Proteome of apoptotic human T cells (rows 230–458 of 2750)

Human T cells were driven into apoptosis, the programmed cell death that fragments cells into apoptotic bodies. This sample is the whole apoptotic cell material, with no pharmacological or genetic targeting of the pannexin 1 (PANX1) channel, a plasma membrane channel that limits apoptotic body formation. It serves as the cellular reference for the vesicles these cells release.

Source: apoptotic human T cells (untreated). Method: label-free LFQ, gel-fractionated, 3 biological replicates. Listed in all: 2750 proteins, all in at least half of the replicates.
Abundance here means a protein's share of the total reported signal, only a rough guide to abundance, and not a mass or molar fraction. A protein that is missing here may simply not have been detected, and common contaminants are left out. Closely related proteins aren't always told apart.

{"Gene name": "GLO1", "Description": "Lactoylglutathione lyase", "Amount (%)": 0.082}
{"Gene name": "COTL1", "Description": "Coactosin-like protein", "Amount (%)": 0.082}
{"Gene name": "FDPS", "Description": "Farnesyl pyrophosphate synthase", "Amount (%)": 0.082}
{"Gene name": "SEC61B", "Description": "Protein transport protein Sec61 subunit beta", "Amount (%)": 0.082}
{"Gene name": "ABCE1", "Description": "ATP-binding cassette sub-family E member 1", "Amount (%)": 0.082}
{"Gene name": "FLNB", "Description": "Filamin-B", "Amount (%)": 0.082}
{"Gene name": "RPS18", "Description": "Small ribosomal subunit protein uS13", "Amount (%)": 0.082}
{"Gene name": "TXNDC17", "Description": "Thioredoxin domain-containing protein 17", "Amount (%)": 0.082}
{"Gene name": "VCP", "Description": "Transitional endoplasmic reticulum ATPase", "Amount (%)": 0.082}
{"Gene name": "PSMB1", "Description": "Proteasome subunit beta type-1", "Amount (%)": 0.081}
{"Gene name": "PDIA3", "Description": "Protein disulfide-isomerase A3", "Amount (%)": 0.081}
{"Gene name": "PHB2", "Description": "Prohibitin-2", "Amount (%)": 0.081}
{"Gene name": "RPS25", "Description": "Small ribosomal subunit protein eS25", "Amount (%)": 0.08}
{"Gene name": "HNRNPH1", "Description": "Heterogeneous nuclear ribonucleoprotein H", "Amount (%)": 0.08}
{"Gene name": "CMPK1", "Description": "UMP-CMP kinase", "Amount (%)": 0.08}
{"Gene name": "HNRNPL", "Description": "Heterogeneous nuclear ribonucleoprotein L", "Amount (%)": 0.079}
{"Gene name": "PRDX5", "Description": "Peroxiredoxin-5, mitochondrial", "Amount (%)": 0.079}
{"Gene name": "BTF3", "Description": "Transcription factor BTF3", "Amount (%)": 0.079}
{"Gene name": "EIF3M", "Description": "Eukaryotic translation initiation factor 3 subunit M", "Amount (%)": 0.079}
{"Gene name": "SEC22B", "Description": "Vesicle-trafficking protein SEC22b", "Amount (%)": 0.078}
{"Gene name": "FASN", "Description": "Fatty acid synthase", "Amount (%)": 0.078}
{"Gene name": "ARPC4", "Description": "Actin-related protein 2/3 complex subunit 4", "Amount (%)": 0.078}
{"Gene name": "RPS3", "Description": "Small ribosomal subunit protein uS3", "Amount (%)": 0.078}
{"Gene name": "ARF5", "Description": "ADP-ribosylation factor 5", "Amount (%)": 0.077}
{"Gene name": "TRAP1", "Description": "Heat shock protein 75 kDa, mitochondrial", "Amount (%)": 0.077}
{"Gene name": "CAPZB", "Description": "F-actin-capping protein subunit beta", "Amount (%)": 0.077}
{"Gene name": "RPLP0/RPLP0P6", "Description": "Large ribosomal subunit protein uL10", "Amount (%)": 0.076}
{"Gene name": "SOD2", "Description": "Superoxide dismutase [Mn], mitochondrial", "Amount (%)": 0.076}
{"Gene name": "FH", "Description": "Fumarate hydratase, mitochondrial", "Amount (%)": 0.076}
{"Gene name": "H2AZ2/H2AZ1", "Description": "Histone H2A.V", "Amount (%)": 0.075}
{"Gene name": "ACAT2", "Description": "Acetyl-CoA acetyltransferase, cytosolic", "Amount (%)": 0.075}
{"Gene name": "COX6C", "Description": "Cytochrome c oxidase subunit 6C", "Amount (%)": 0.075}
{"Gene name": "SORD", "Description": "Sorbitol dehydrogenase", "Amount (%)": 0.074}
{"Gene name": "AKR1B1", "Description": "Aldo-keto reductase family 1 member B1", "Amount (%)": 0.074}
{"Gene name": "LSM3", "Description": "U6 snRNA-associated Sm-like protein LSm3", "Amount (%)": 0.074}
{"Gene name": "RPS9", "Description": "Small ribosomal subunit protein uS4", "Amount (%)": 0.074}
{"Gene name": "PNP", "Description": "Purine nucleoside phosphorylase", "Amount (%)": 0.074}
{"Gene name": "DDX39B", "Description": "Spliceosome RNA helicase DDX39B", "Amount (%)": 0.072}
{"Gene name": "MDC1", "Description": "Mediator of DNA damage checkpoint protein 1", "Amount (%)": 0.071}
{"Gene name": "DDT/DDTL", "Description": "D-dopachrome decarboxylase", "Amount (%)": 0.071}
{"Gene name": "DNAJB1", "Description": "DnaJ homolog subfamily B member 1", "Amount (%)": 0.071}
{"Gene name": "COX4I1", "Description": "Cytochrome c oxidase subunit 4 isoform 1, mitochondrial", "Amount (%)": 0.071}
{"Gene name": "ACP1", "Description": "Low molecular weight phosphotyrosine protein phosphatase", "Amount (%)": 0.071}
{"Gene name": "YWHAH", "Description": "14-3-3 protein eta", "Amount (%)": 0.071}
{"Gene name": "RPS2", "Description": "Small ribosomal subunit protein uS5", "Amount (%)": 0.07}
{"Gene name": "HMGB3", "Description": "High mobility group protein B3", "Amount (%)": 0.07}
{"Gene name": "NUTF2", "Description": "Nuclear transport factor 2", "Amount (%)": 0.07}
{"Gene name": "RPS26/RPS26P11", "Description": "Small ribosomal subunit protein eS26", "Amount (%)": 0.068}
{"Gene name": "IDH2", "Description": "Isocitrate dehydrogenase [NADP], mitochondrial", "Amount (%)": 0.068}
{"Gene name": "GLOD4", "Description": "Glyoxalase domain-containing protein 4", "Amount (%)": 0.068}
{"Gene name": "HNRNPA3", "Description": "Heterogeneous nuclear ribonucleoprotein A3", "Amount (%)": 0.068}
{"Gene name": "EIF3I", "Description": "Eukaryotic translation initiation factor 3 subunit I", "Amount (%)": 0.068}
{"Gene name": "RAB5C", "Description": "Ras-related protein Rab-5C", "Amount (%)": 0.068}
{"Gene name": "MAPRE1", "Description": "Microtubule-associated protein RP/EB family member 1", "Amount (%)": 0.067}
{"Gene name": "PHGDH", "Description": "D-3-phosphoglycerate dehydrogenase", "Amount (%)": 0.067}
{"Gene name": "RPL23", "Description": "Large ribosomal subunit protein uL14", "Amount (%)": 0.066}
{"Gene name": "ATIC", "Description": "Bifunctional purine biosynthesis protein ATIC", "Amount (%)": 0.066}
{"Gene name": "ECH1", "Description": "Delta(3,5)-Delta(2,4)-dienoyl-CoA isomerase, mitochondrial", "Amount (%)": 0.066}
{"Gene name": "GMFG", "Description": "Glia maturation factor gamma", "Amount (%)": 0.066}
{"Gene name": "VAT1", "Description": "Synaptic vesicle membrane protein VAT-1 homolog", "Amount (%)": 0.066}
{"Gene name": "PSMB7", "Description": "Proteasome subunit beta type-7", "Amount (%)": 0.066}
{"Gene name": "HPRT1", "Description": "Hypoxanthine-guanine phosphoribosyltransferase", "Amount (%)": 0.065}
{"Gene name": "CAPG", "Description": "Macrophage-capping protein", "Amount (%)": 0.065}
{"Gene name": "ACOT7", "Description": "Cytosolic acyl coenzyme A thioester hydrolase", "Amount (%)": 0.065}
{"Gene name": "SSBP1", "Description": "Single-stranded DNA-binding protein, mitochondrial", "Amount (%)": 0.064}
{"Gene name": "ATP5F1C", "Description": "ATP synthase F(1) complex subunit gamma, mitochondrial", "Amount (%)": 0.064}
{"Gene name": "SRSF2", "Description": "Serine/arginine-rich splicing factor 2", "Amount (%)": 0.064}
{"Gene name": "MTHFD1", "Description": "C-1-tetrahydrofolate synthase, cytoplasmic", "Amount (%)": 0.063}
{"Gene name": "MCM6", "Description": "DNA replication licensing factor MCM6", "Amount (%)": 0.063}
{"Gene name": "IMPDH2", "Description": "Inosine-5'-monophosphate dehydrogenase 2", "Amount (%)": 0.063}
{"Gene name": "CYRIB", "Description": "CYFIP-related Rac1 interactor B", "Amount (%)": 0.063}
{"Gene name": "MOB1B", "Description": "MOB kinase activator 1B", "Amount (%)": 0.063}
{"Gene name": "AIFM1", "Description": "Apoptosis-inducing factor 1, mitochondrial", "Amount (%)": 0.063}
{"Gene name": "PPP2CA", "Description": "Serine/threonine-protein phosphatase 2A catalytic subunit alpha isoform", "Amount (%)": 0.062}
{"Gene name": "APEX1", "Description": "DNA repair nuclease/redox regulator APEX1", "Amount (%)": 0.061}
{"Gene name": "PHB1", "Description": "Prohibitin 1", "Amount (%)": 0.061}
{"Gene name": "ATP5ME", "Description": "ATP synthase F(0) complex subunit e, mitochondrial", "Amount (%)": 0.061}
{"Gene name": "DBNL", "Description": "Drebrin-like protein", "Amount (%)": 0.06}
{"Gene name": "MAT2A", "Description": "S-adenosylmethionine synthase isoform type-2", "Amount (%)": 0.06}
{"Gene name": "CDC37", "Description": "Hsp90 co-chaperone Cdc37", "Amount (%)": 0.06}
{"Gene name": "ERH", "Description": "Enhancer of rudimentary homolog", "Amount (%)": 0.06}
{"Gene name": "SPTAN1", "Description": "Spectrin alpha chain, non-erythrocytic 1", "Amount (%)": 0.059}
{"Gene name": "SRRT", "Description": "Serrate RNA effector molecule homolog", "Amount (%)": 0.059}
{"Gene name": "CYB5B", "Description": "Cytochrome b5 type B", "Amount (%)": 0.059}
{"Gene name": "SKP1", "Description": "S-phase kinase-associated protein 1", "Amount (%)": 0.058}
{"Gene name": "TLN1", "Description": "Talin-1", "Amount (%)": 0.058}
{"Gene name": "MCM2", "Description": "DNA replication licensing factor MCM2", "Amount (%)": 0.058}
{"Gene name": "RHOG", "Description": "Rho-related GTP-binding protein RhoG", "Amount (%)": 0.058}
{"Gene name": "TMEM97", "Description": "Sigma intracellular receptor 2", "Amount (%)": 0.058}
{"Gene name": "PIN1", "Description": "Peptidyl-prolyl cis-trans isomerase NIMA-interacting 1", "Amount (%)": 0.058}
{"Gene name": "NAP1L1", "Description": "Nucleosome assembly protein 1-like 1", "Amount (%)": 0.058}
{"Gene name": "VIM", "Description": "Vimentin", "Amount (%)": 0.057}
{"Gene name": "GARS1", "Description": "Glycine--tRNA ligase", "Amount (%)": 0.057}
{"Gene name": "RPA3", "Description": "Replication protein A 14 kDa subunit", "Amount (%)": 0.057}
{"Gene name": "PRDX6", "Description": "Peroxiredoxin-6", "Amount (%)": 0.057}
{"Gene name": "RTN4", "Description": "Reticulon-4", "Amount (%)": 0.057}
{"Gene name": "PA2G4", "Description": "Proliferation-associated protein 2G4", "Amount (%)": 0.057}
{"Gene name": "RPS4X", "Description": "Small ribosomal subunit protein eS4, X isoform", "Amount (%)": 0.057}
{"Gene name": "PSME3", "Description": "Proteasome activator complex subunit 3", "Amount (%)": 0.057}
{"Gene name": "DNAJC7", "Description": "DnaJ homolog subfamily C member 7", "Amount (%)": 0.057}
{"Gene name": "TMPO", "Description": "Lamina-associated polypeptide 2, isoform alpha", "Amount (%)": 0.057}
{"Gene name": "RPS23", "Description": "Small ribosomal subunit protein uS12", "Amount (%)": 0.057}
{"Gene name": "MOSPD2", "Description": "Motile sperm domain-containing protein 2", "Amount (%)": 0.056}
{"Gene name": "ADH5", "Description": "Alcohol dehydrogenase class-3", "Amount (%)": 0.056}
{"Gene name": "CS", "Description": "Citrate synthase, mitochondrial", "Amount (%)": 0.055}
{"Gene name": "NOLC1", "Description": "Nucleolar and coiled-body phosphoprotein 1", "Amount (%)": 0.055}
{"Gene name": "RPS13", "Description": "Small ribosomal subunit protein uS15", "Amount (%)": 0.055}
{"Gene name": "CAP1", "Description": "Adenylyl cyclase-associated protein 1", "Amount (%)": 0.055}
{"Gene name": "RBMX", "Description": "RNA-binding motif protein, X chromosome", "Amount (%)": 0.055}
{"Gene name": "HNRNPR", "Description": "Heterogeneous nuclear ribonucleoprotein R", "Amount (%)": 0.055}
{"Gene name": "SERBP1", "Description": "SERPINE1 mRNA-binding protein 1", "Amount (%)": 0.055}
{"Gene name": "RAB10", "Description": "Ras-related protein Rab-10", "Amount (%)": 0.054}
{"Gene name": "PFDN1", "Description": "Prefoldin subunit 1", "Amount (%)": 0.054}
{"Gene name": "ATP5F1D", "Description": "ATP synthase F(1) complex subunit delta, mitochondrial", "Amount (%)": 0.054}
{"Gene name": "ANXA6", "Description": "Annexin A6", "Amount (%)": 0.054}
{"Gene name": "SEPTIN6", "Description": "Septin-6", "Amount (%)": 0.054}
{"Gene name": "PRKDC", "Description": "DNA-dependent protein kinase catalytic subunit", "Amount (%)": 0.054}
{"Gene name": "VBP1", "Description": "Prefoldin subunit 3", "Amount (%)": 0.054}
{"Gene name": "THYN1", "Description": "Thymocyte nuclear protein 1", "Amount (%)": 0.054}
{"Gene name": "AKR7A2", "Description": "Aflatoxin B1 aldehyde reductase member 2", "Amount (%)": 0.054}
{"Gene name": "PAFAH1B2", "Description": "Platelet-activating factor acetylhydrolase IB subunit alpha2", "Amount (%)": 0.053}
{"Gene name": "SRM", "Description": "Spermidine synthase", "Amount (%)": 0.053}
{"Gene name": "MCM4", "Description": "DNA replication licensing factor MCM4", "Amount (%)": 0.053}
{"Gene name": "RAB8A", "Description": "Ras-related protein Rab-8A", "Amount (%)": 0.053}
{"Gene name": "SRSF3", "Description": "Serine/arginine-rich splicing factor 3", "Amount (%)": 0.053}
{"Gene name": "NUMA1", "Description": "Nuclear mitotic apparatus protein 1", "Amount (%)": 0.053}
{"Gene name": "DARS1", "Description": "Aspartate--tRNA ligase, cytoplasmic", "Amount (%)": 0.053}
{"Gene name": "SSB", "Description": "Lupus La protein", "Amount (%)": 0.052}
{"Gene name": "SRSF1", "Description": "Serine/arginine-rich splicing factor 1", "Amount (%)": 0.052}
{"Gene name": "ISG15", "Description": "Ubiquitin-like protein ISG15", "Amount (%)": 0.052}
{"Gene name": "RPN1", "Description": "Dolichyl-diphosphooligosaccharide--protein glycosyltransferase subunit 1", "Amount (%)": 0.052}
{"Gene name": "ATP5PD", "Description": "ATP synthase peripheral stalk subunit d, mitochondrial", "Amount (%)": 0.052}
{"Gene name": "MAPRE2", "Description": "Microtubule-associated protein RP/EB family member 2", "Amount (%)": 0.052}
{"Gene name": "PFKL", "Description": "ATP-dependent 6-phosphofructokinase, liver type", "Amount (%)": 0.051}
{"Gene name": "PRPS1", "Description": "Ribose-phosphate pyrophosphokinase 1", "Amount (%)": 0.051}
{"Gene name": "EBP", "Description": "3-beta-hydroxysteroid-Delta(8),Delta(7)-isomerase", "Amount (%)": 0.051}
{"Gene name": "SHMT2", "Description": "Serine hydroxymethyltransferase, mitochondrial", "Amount (%)": 0.051}
{"Gene name": "CARHSP1", "Description": "Calcium-regulated heat-stable protein 1", "Amount (%)": 0.051}
{"Gene name": "SPTBN1", "Description": "Spectrin beta chain, non-erythrocytic 1", "Amount (%)": 0.051}
{"Gene name": "SAR1A", "Description": "Small COPII coat GTPase SAR1A", "Amount (%)": 0.051}
{"Gene name": "ARPC3", "Description": "Actin-related protein 2/3 complex subunit 3", "Amount (%)": 0.051}
{"Gene name": "PPIB", "Description": "Peptidyl-prolyl cis-trans isomerase B", "Amount (%)": 0.05}
{"Gene name": "PDCD5", "Description": "Programmed cell death protein 5", "Amount (%)": 0.05}
{"Gene name": "CDK1", "Description": "Cyclin-dependent kinase 1", "Amount (%)": 0.05}
{"Gene name": "STRAP", "Description": "Serine-threonine kinase receptor-associated protein", "Amount (%)": 0.05}
{"Gene name": "ACTN4", "Description": "Alpha-actinin-4", "Amount (%)": 0.05}
{"Gene name": "ACLY", "Description": "ATP-citrate synthase", "Amount (%)": 0.05}
{"Gene name": "RPL38", "Description": "Large ribosomal subunit protein eL38", "Amount (%)": 0.05}
{"Gene name": "HSD17B10", "Description": "3-hydroxyacyl-CoA dehydrogenase type-2", "Amount (%)": 0.049}
{"Gene name": "ANP32E", "Description": "Acidic leucine-rich nuclear phosphoprotein 32 family member E", "Amount (%)": 0.049}
{"Gene name": "PFDN5", "Description": "Prefoldin subunit 5", "Amount (%)": 0.049}
{"Gene name": "KARS1", "Description": "Lysine--tRNA ligase", "Amount (%)": 0.049}
{"Gene name": "USP14", "Description": "Ubiquitin carboxyl-terminal hydrolase 14", "Amount (%)": 0.049}
{"Gene name": "RAB1B/RAB1C", "Description": "Ras-related protein Rab-1B", "Amount (%)": 0.048}
{"Gene name": "KPNB1", "Description": "Importin subunit beta-1", "Amount (%)": 0.048}
{"Gene name": "PSMG1", "Description": "Proteasome assembly chaperone 1", "Amount (%)": 0.048}
{"Gene name": "CORO1C", "Description": "Coronin-1C", "Amount (%)": 0.048}
{"Gene name": "AKR1A1", "Description": "Aldo-keto reductase family 1 member A1", "Amount (%)": 0.048}
{"Gene name": "SFXN1", "Description": "Sideroflexin-1", "Amount (%)": 0.048}
{"Gene name": "DLD", "Description": "Dihydrolipoyl dehydrogenase, mitochondrial", "Amount (%)": 0.048}
{"Gene name": "MCM7", "Description": "DNA replication licensing factor MCM7", "Amount (%)": 0.048}
{"Gene name": "RPS17", "Description": "Small ribosomal subunit protein eS17", "Amount (%)": 0.048}
{"Gene name": "PSMD2", "Description": "26S proteasome non-ATPase regulatory subunit 2", "Amount (%)": 0.047}
{"Gene name": "HSPH1", "Description": "Heat shock protein 105 kDa", "Amount (%)": 0.047}
{"Gene name": "FEN1", "Description": "Flap endonuclease 1", "Amount (%)": 0.047}
{"Gene name": "DDB1", "Description": "DNA damage-binding protein 1", "Amount (%)": 0.047}
{"Gene name": "ATP5MF", "Description": "ATP synthase F(0) complex subunit f, mitochondrial", "Amount (%)": 0.046}
{"Gene name": "ENO2", "Description": "Gamma-enolase", "Amount (%)": 0.046}
{"Gene name": "FAM162A", "Description": "Protein FAM162A", "Amount (%)": 0.046}
{"Gene name": "HNRNPH3", "Description": "Heterogeneous nuclear ribonucleoprotein H3", "Amount (%)": 0.046}
{"Gene name": "IMMT", "Description": "MICOS complex subunit MIC60", "Amount (%)": 0.046}
{"Gene name": "ACAP1", "Description": "Arf-GAP with coiled-coil, ANK repeat and PH domain-containing protein 1", "Amount (%)": 0.046}
{"Gene name": "SEPTIN7", "Description": "Septin-7", "Amount (%)": 0.046}
{"Gene name": "KHDRBS1", "Description": "KH domain-containing, RNA-binding, signal transduction-associated protein 1", "Amount (%)": 0.046}
{"Gene name": "ARPC5", "Description": "Actin-related protein 2/3 complex subunit 5", "Amount (%)": 0.046}
{"Gene name": "PDIA4", "Description": "Protein disulfide-isomerase A4", "Amount (%)": 0.046}
{"Gene name": "ALYREF", "Description": "THO complex subunit 4", "Amount (%)": 0.046}
{"Gene name": "PRMT1", "Description": "Protein arginine N-methyltransferase 1", "Amount (%)": 0.046}
{"Gene name": "RPS15A", "Description": "Small ribosomal subunit protein uS8", "Amount (%)": 0.046}
{"Gene name": "TARS1", "Description": "Threonine--tRNA ligase 1, cytoplasmic", "Amount (%)": 0.046}
{"Gene name": "LAMP2", "Description": "Lysosome-associated membrane glycoprotein 2", "Amount (%)": 0.046}
{"Gene name": "RPL5", "Description": "Large ribosomal subunit protein uL18", "Amount (%)": 0.045}
{"Gene name": "RCC2", "Description": "Protein RCC2", "Amount (%)": 0.045}
{"Gene name": "TYMS", "Description": "Thymidylate synthase", "Amount (%)": 0.045}
{"Gene name": "ILF2", "Description": "Interleukin enhancer-binding factor 2", "Amount (%)": 0.045}
{"Gene name": "GORASP2", "Description": "Golgi reassembly-stacking protein 2", "Amount (%)": 0.045}
{"Gene name": "CSRP1", "Description": "Cysteine and glycine-rich protein 1", "Amount (%)": 0.045}
{"Gene name": "SEPTIN2", "Description": "Septin-2", "Amount (%)": 0.045}
{"Gene name": "NACA", "Description": "Nascent polypeptide-associated complex subunit alpha, muscle-specific form", "Amount (%)": 0.044}
{"Gene name": "SEPTIN9", "Description": "Septin-9", "Amount (%)": 0.044}
{"Gene name": "RHOC", "Description": "Rho-related GTP-binding protein RhoC", "Amount (%)": 0.044}
{"Gene name": "RPS11", "Description": "Small ribosomal subunit protein uS17", "Amount (%)": 0.044}
{"Gene name": "RAB14", "Description": "Ras-related protein Rab-14", "Amount (%)": 0.044}
{"Gene name": "TMX1", "Description": "Thioredoxin-related transmembrane protein 1", "Amount (%)": 0.044}
{"Gene name": "LSM6", "Description": "U6 snRNA-associated Sm-like protein LSm6", "Amount (%)": 0.044}
{"Gene name": "ELAVL1", "Description": "ELAV-like protein 1", "Amount (%)": 0.044}
{"Gene name": "ELOB", "Description": "Elongin-B", "Amount (%)": 0.044}
{"Gene name": "NUCKS1", "Description": "Nuclear ubiquitous casein and cyclin-dependent kinase substrate 1", "Amount (%)": 0.043}
{"Gene name": "DAD1", "Description": "Dolichyl-diphosphooligosaccharide--protein glycosyltransferase subunit DAD1", "Amount (%)": 0.043}
{"Gene name": "EIF4A3", "Description": "Eukaryotic initiation factor 4A-III", "Amount (%)": 0.043}
{"Gene name": "ATP5F1E/ATP5F1EP2", "Description": "ATP synthase F(1) complex subunit epsilon, mitochondrial", "Amount (%)": 0.043}
{"Gene name": "RTCB", "Description": "RNA-splicing ligase RtcB homolog", "Amount (%)": 0.043}
{"Gene name": "TFRC", "Description": "Transferrin receptor protein 1", "Amount (%)": 0.043}
{"Gene name": "GANAB", "Description": "Neutral alpha-glucosidase AB", "Amount (%)": 0.043}
{"Gene name": "GLRX", "Description": "Glutaredoxin-1", "Amount (%)": 0.043}
{"Gene name": "ST13/ST13P5/ST13P4", "Description": "Hsc70-interacting protein", "Amount (%)": 0.043}
{"Gene name": "PFDN2", "Description": "Prefoldin subunit 2", "Amount (%)": 0.043}
{"Gene name": "EIF4E", "Description": "Eukaryotic translation initiation factor 4E", "Amount (%)": 0.042}
{"Gene name": "RPL12", "Description": "Large ribosomal subunit protein uL11", "Amount (%)": 0.042}
{"Gene name": "HNRNPAB", "Description": "Heterogeneous nuclear ribonucleoprotein A/B", "Amount (%)": 0.042}
{"Gene name": "GNAI2", "Description": "Guanine nucleotide-binding protein G(i) subunit alpha-2", "Amount (%)": 0.042}
{"Gene name": "COX5A", "Description": "Cytochrome c oxidase subunit 5A, mitochondrial", "Amount (%)": 0.042}
{"Gene name": "PSMD13", "Description": "26S proteasome non-ATPase regulatory subunit 13", "Amount (%)": 0.042}
{"Gene name": "EIF3B", "Description": "Eukaryotic translation initiation factor 3 subunit B", "Amount (%)": 0.042}
{"Gene name": "CHCHD3", "Description": "MICOS complex subunit MIC19", "Amount (%)": 0.042}
{"Gene name": "PFAS", "Description": "Phosphoribosylformylglycinamidine synthase", "Amount (%)": 0.042}
{"Gene name": "BCAP31", "Description": "B-cell receptor-associated protein 31", "Amount (%)": 0.042}
{"Gene name": "CAND1", "Description": "Cullin-associated NEDD8-dissociated protein 1", "Amount (%)": 0.042}
{"Gene name": "PPIH", "Description": "Peptidyl-prolyl cis-trans isomerase H", "Amount (%)": 0.041}
{"Gene name": "SH3BGRL", "Description": "Adapter SH3BGRL", "Amount (%)": 0.041}
{"Gene name": "PTPRCAP", "Description": "Protein tyrosine phosphatase receptor type C-associated protein", "Amount (%)": 0.041}
{"Gene name": "ANXA11", "Description": "Annexin A11", "Amount (%)": 0.041}
{"Gene name": "RPS21", "Description": "Small ribosomal subunit protein eS21", "Amount (%)": 0.041}
{"Gene name": "HDAC1", "Description": "Histone deacetylase 1", "Amount (%)": 0.041}
{"Gene name": "ACTR1A", "Description": "Alpha-centractin", "Amount (%)": 0.041}
{"Gene name": "SSR4", "Description": "Translocon-associated protein subunit delta", "Amount (%)": 0.041}
{"Gene name": "SF3B3", "Description": "Splicing factor 3B subunit 3", "Amount (%)": 0.041}
{"Gene name": "CSDE1", "Description": "Cold shock domain-containing protein E1", "Amount (%)": 0.041}
{"Gene name": "SCP2", "Description": "Sterol carrier protein 2", "Amount (%)": 0.041}